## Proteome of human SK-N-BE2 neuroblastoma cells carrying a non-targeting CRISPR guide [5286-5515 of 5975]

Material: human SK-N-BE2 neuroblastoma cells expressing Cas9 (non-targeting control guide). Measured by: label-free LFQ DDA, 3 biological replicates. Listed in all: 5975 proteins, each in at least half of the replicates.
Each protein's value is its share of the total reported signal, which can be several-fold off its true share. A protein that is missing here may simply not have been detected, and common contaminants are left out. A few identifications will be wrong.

| gene name | share (ppm) | found in |
| --- | --- | --- |
| PCGF2 | 4.6 | 3/3 |
| PAPOLG | 4.6 | 3/3 |
| ARB2A | 4.6 | 3/3 |
| SH3KBP1 | 4.6 | 3/3 |
| CELF3/CELF6 | 4.6 | 3/3 |
| GNPDA2 | 4.6 | 3/3 |
| ITFG2 | 4.6 | 3/3 |
| PCBP4 | 4.6 | 3/3 |
| PHYH | 4.6 | 3/3 |
| APBA2 | 4.6 | 3/3 |
| TAOK2 | 4.6 | 3/3 |
| ZKSCAN8 | 4.6 | 3/3 |
| GOLM2 | 4.6 | 3/3 |
| DNAJB2 | 4.6 | 3/3 |
| YOD1 | 4.6 | 3/3 |
| MOCS2 | 4.6 | 3/3 |
| TPBG | 4.6 | 3/3 |
| WDR91 | 4.6 | 3/3 |
| ARIH2 | 4.6 | 3/3 |
| TPMT | 4.5 | 3/3 |
| RABGAP1L | 4.5 | 3/3 |
| ZYG11B | 4.5 | 3/3 |
| INO80 | 4.5 | 3/3 |
| TAF12 | 4.5 | 3/3 |
| GPX4 | 4.5 | 3/3 |
| DIXDC1 | 4.5 | 2/3 |
| MPLKIP | 4.5 | 3/3 |
| ANKRD52 | 4.5 | 3/3 |
| TTC21B | 4.5 | 3/3 |
| SASS6 | 4.5 | 3/3 |
| TMEM128 | 4.5 | 3/3 |
| SYN2 | 4.5 | 3/3 |
| PLEKHA6 | 4.5 | 3/3 |
| ZNF423 | 4.5 | 3/3 |
| WDR83 | 4.4 | 3/3 |
| CCDC138 | 4.4 | 3/3 |
| MBD2 | 4.4 | 3/3 |
| WBP4 | 4.4 | 3/3 |
| POLR1H | 4.4 | 3/3 |
| ZCCHC7 | 4.4 | 2/3 |
| CRLF3 | 4.4 | 3/3 |
| TNIP1 | 4.4 | 3/3 |
| CALCOCO2 | 4.4 | 3/3 |
| BRD9 | 4.4 | 3/3 |
| COMMD7 | 4.4 | 3/3 |
| FEZ2 | 4.4 | 3/3 |
| USP32 | 4.4 | 3/3 |
| CST3 | 4.4 | 2/3 |
| GPR89B/GPR89A | 4.4 | 3/3 |
| VGLL4 | 4.4 | 3/3 |
| ZNF3 | 4.3 | 3/3 |
| DSCC1 | 4.3 | 3/3 |
| ZNG1B/ZNG1A/ZNG1C/… | 4.3 | 2/3 |
| BRIP1 | 4.3 | 3/3 |
| ARHGEF17 | 4.3 | 3/3 |
| GPATCH1 | 4.3 | 3/3 |
| CHKA | 4.3 | 3/3 |
| LONP2 | 4.3 | 3/3 |
| TRMT13 | 4.3 | 3/3 |
| ERCC6 | 4.3 | 3/3 |
| NARF | 4.3 | 3/3 |
| OARD1 | 4.3 | 3/3 |
| TYW1/TYW1B | 4.3 | 3/3 |
| FUT11 | 4.3 | 3/3 |
| CAMKK2 | 4.3 | 3/3 |
| BAK1 | 4.3 | 3/3 |
| DENND10/DENND10P1 | 4.3 | 2/3 |
| MBNL2 | 4.3 | 3/3 |
| KIF26A | 4.2 | 3/3 |
| COMMD5 | 4.2 | 3/3 |
| B4GALT3 | 4.2 | 3/3 |
| GPR107 | 4.2 | 3/3 |
| KAT5 | 4.2 | 3/3 |
| DAG1 | 4.2 | 3/3 |
| MCOLN1 | 4.2 | 3/3 |
| MSL2 | 4.2 | 3/3 |
| ADAT2 | 4.2 | 3/3 |
| FCHO2 | 4.2 | 3/3 |
| PPP3CB | 4.2 | 3/3 |
| ZFP36L2 | 4.2 | 3/3 |
| SLC9A1 | 4.2 | 2/3 |
| WDR37 | 4.2 | 3/3 |
| STX2 | 4.2 | 3/3 |
| MSMO1 | 4.2 | 3/3 |
| NEIL2 | 4.2 | 3/3 |
| ANAPC13 | 4.2 | 3/3 |
| CYP20A1 | 4.2 | 3/3 |
| FARS2 | 4.2 | 3/3 |
| VPS26C | 4.2 | 3/3 |
| PHF8 | 4.1 | 3/3 |
| CTSF | 4.1 | 3/3 |
| NGRN | 4.1 | 3/3 |
| CC2D1B | 4.1 | 3/3 |
| ZNHIT3 | 4.1 | 2/3 |
| ACAD8 | 4.1 | 3/3 |
| VCAN | 4.1 | 3/3 |
| ETV3 | 4.1 | 3/3 |
| KNL1 | 4.1 | 3/3 |
| CEND1 | 4.1 | 3/3 |
| ARAF | 4.1 | 3/3 |
| COMMD3 | 4.1 | 3/3 |
| GDAP2 | 4.1 | 3/3 |
| SMIM20 | 4.1 | 3/3 |
| PTAR1 | 4.1 | 3/3 |
| BICRA | 4.1 | 3/3 |
| KHNYN | 4.1 | 3/3 |
| NDRG4 | 4.1 | 3/3 |
| PANK3 | 4.1 | 3/3 |
| XPA | 4.1 | 3/3 |
| C6orf120 | 4.1 | 3/3 |
| DCAF16 | 4.1 | 3/3 |
| MYRF | 4.1 | 3/3 |
| NDST1 | 4.1 | 3/3 |
| CHD9 | 4.1 | 3/3 |
| SLC25A25 | 4.1 | 2/3 |
| NFATC2IP | 4 | 3/3 |
| ZDHHC5 | 4 | 3/3 |
| PCGF6 | 4 | 2/3 |
| CWF19L2 | 4 | 3/3 |
| SEPHS2 | 4 | 3/3 |
| MICAL3 | 4 | 3/3 |
| MTRES1 | 4 | 3/3 |
| PUS3 | 4 | 3/3 |
| ISCA2 | 4 | 3/3 |
| NRIP1 | 4 | 3/3 |
| GLOD4 | 4 | 3/3 |
| ARID3B | 4 | 3/3 |
| PKP4 | 4 | 3/3 |
| TCEAL1 | 4 | 3/3 |
| PTPN2 | 4 | 3/3 |
| EGFR | 4 | 3/3 |
| MTFP1 | 4 | 3/3 |
| COX11 | 4 | 2/3 |
| SLC25A20 | 4 | 3/3 |
| GFER | 4 | 3/3 |
| MNT | 3.9 | 3/3 |
| UBR3 | 3.9 | 3/3 |
| AUH | 3.9 | 3/3 |
| TMEM222 | 3.9 | 3/3 |
| MBIP | 3.9 | 3/3 |
| THBS1 | 3.9 | 3/3 |
| PI4KA | 3.9 | 3/3 |
| FBXW11/BTRC | 3.9 | 3/3 |
| TAB2 | 3.9 | 3/3 |
| WDR35 | 3.9 | 3/3 |
| PTN | 3.9 | 3/3 |
| MTMR1 | 3.9 | 3/3 |
| TUB | 3.9 | 3/3 |
| USP1 | 3.9 | 2/3 |
| TUT4 | 3.9 | 3/3 |
| BAP1 | 3.9 | 3/3 |
| ATXN1L | 3.9 | 3/3 |
| TTC8 | 3.9 | 3/3 |
| ESCO2 | 3.9 | 3/3 |
| NFATC4 | 3.9 | 2/3 |
| SUV39H2 | 3.9 | 3/3 |
| PIP4P2 | 3.9 | 2/3 |
| FBRS | 3.9 | 3/3 |
| GTPBP8 | 3.8 | 3/3 |
| BARD1 | 3.8 | 3/3 |
| RASA3 | 3.8 | 3/3 |
| TRIT1 | 3.8 | 3/3 |
| TET2 | 3.8 | 3/3 |
| AIFM2 | 3.8 | 3/3 |
| CORIN | 3.8 | 3/3 |
| L3MBTL2 | 3.8 | 3/3 |
| TENT2 | 3.8 | 2/3 |
| BTBD2 | 3.8 | 3/3 |
| SMARCA2 | 3.8 | 3/3 |
| DAGLB | 3.8 | 3/3 |
| FASTKD3 | 3.8 | 3/3 |
| ELMO1 | 3.8 | 2/3 |
| CHD6 | 3.8 | 3/3 |
| SBF1 | 3.8 | 3/3 |
| PPP1R12C | 3.8 | 3/3 |
| LRRC1 | 3.8 | 3/3 |
| BCAP29 | 3.8 | 3/3 |
| SORCS1 | 3.8 | 3/3 |
| ZNF532 | 3.8 | 3/3 |
| NFKB2 | 3.8 | 3/3 |
| PIKFYVE | 3.7 | 3/3 |
| CHURC1 | 3.7 | 3/3 |
| SLC44A1 | 3.7 | 3/3 |
| MID1IP1 | 3.7 | 3/3 |
| KCTD10 | 3.7 | 3/3 |
| SENP7 | 3.7 | 3/3 |
| NAGLU | 3.7 | 2/3 |
| SC5D | 3.7 | 3/3 |
| PCGF3 | 3.7 | 3/3 |
| E4F1 | 3.7 | 3/3 |
| N4BP2 | 3.7 | 3/3 |
| TBCEL | 3.7 | 3/3 |
| EEF1AKMT4/EEF1AKMT4-ECE2 | 3.7 | 3/3 |
| RNPC3 | 3.7 | 3/3 |
| NT5C3B | 3.7 | 3/3 |
| ACYP2 | 3.7 | 3/3 |
| CCDC117 | 3.7 | 3/3 |
| UBTD2 | 3.7 | 3/3 |
| MLYCD | 3.7 | 3/3 |
| RAF1 | 3.7 | 3/3 |
| PCDH1 | 3.7 | 3/3 |
| PNKD | 3.7 | 2/3 |
| STK38L | 3.7 | 3/3 |
| RFXAP | 3.7 | 3/3 |
| GALK2 | 3.7 | 3/3 |
| ZFYVE19 | 3.7 | 3/3 |
| BRF1 | 3.7 | 3/3 |
| CASTOR2 | 3.6 | 3/3 |
| ABHD17B | 3.6 | 3/3 |
| FAIM | 3.6 | 3/3 |
| ZNF124 | 3.6 | 3/3 |
| VPS8 | 3.6 | 3/3 |
| FRA10AC1 | 3.6 | 3/3 |
| RAD1 | 3.6 | 3/3 |
| BNIP3L | 3.6 | 3/3 |
| SS18L2 | 3.6 | 3/3 |
| SMARCD3 | 3.6 | 3/3 |
| TEFM | 3.6 | 3/3 |
| MT-ND5 | 3.6 | 3/3 |
| TMEM115 | 3.6 | 3/3 |
| RNASET2 | 3.6 | 3/3 |
| DPH6 | 3.6 | 3/3 |
| BNIP2 | 3.6 | 3/3 |
| ME3 | 3.6 | 3/3 |
| GPX1 | 3.6 | 3/3 |
| NDUFAF5 | 3.6 | 3/3 |
| CEP135 | 3.6 | 2/3 |
| C3orf38 | 3.5 | 2/3 |
| YAE1 | 3.5 | 3/3 |
| DCBLD2 | 3.5 | 3/3 |